## Cpsf4, Cleavage and polyadenylation specificity factor subunit 4, Rattus norvegicus

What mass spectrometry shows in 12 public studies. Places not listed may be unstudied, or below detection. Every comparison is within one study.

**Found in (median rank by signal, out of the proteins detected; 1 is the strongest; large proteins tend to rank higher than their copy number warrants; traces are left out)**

- NR8383 cells [rank 840 of 6000 (1 study)]
- atrial cardiomyocytes [rank 1300 of 4400 (1 study)]
- R28 cells [rank 1800 of 4200 (1 study)]
- testis [rank 2400 of 5600 (1 study)]
- bone marrow mesenchymal stromal cells [rank 3100 of 7300 (1 study)]
- heart primordium [rank 3300 of 7200 (1 study)]
- INS-1E cells [rank 4300 of 10000 (1 study)]
- cultured neuronal cells [rank 3600 of 6300 (1 study)]
- lung [rank 4200 of 7600 (2 studies, 2500 to 5900)]
- primitive heart tube [rank 4300 of 7100 (1 study)]
- kidney [rank 4900 of 7600 (2 studies, 4500 to 5300)]
- neurointermediate lobe of pituitary [rank 5400 of 7800 (1 study)]

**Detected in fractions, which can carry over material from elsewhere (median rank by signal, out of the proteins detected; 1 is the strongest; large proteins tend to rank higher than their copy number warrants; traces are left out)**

- INS-1E cells, nucleus [rank 920 of 9300 (1 study)]

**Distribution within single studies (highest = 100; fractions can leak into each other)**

- fractions of INS-1E cells: nucleus 100, whole 8, membranes 5, cytoplasm 1

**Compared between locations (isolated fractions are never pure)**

- cytoplasm vs total lysate, in Rattus norvegicus INS-1E cells: 8.5× lower (n=3)
- membrane fraction vs total lysate, in Rattus norvegicus INS-1E cells: 1.9× lower (n=3)
- nucleus vs total lysate, in Rattus norvegicus INS-1E cells: 12× higher (n=3)
- lung vs kidney, in Rattus norvegicus: 1.8× higher (n=4)
- testis vs kidney, in Rattus norvegicus: 2.3× higher (n=4)